## H2AFY, H2A histone family member Y, Homo sapiens

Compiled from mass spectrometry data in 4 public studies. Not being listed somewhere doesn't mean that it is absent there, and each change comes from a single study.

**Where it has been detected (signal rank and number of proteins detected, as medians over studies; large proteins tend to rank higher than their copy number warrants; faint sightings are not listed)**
- NALM-6 cells	no. 260 of 8100 (1 study)
- ReN-derived astrocytes	no. 180 of 2300 (1 study)
- brain microvascular endothelial cells	no. 960 of 4400 (2 studies, 940 to 980)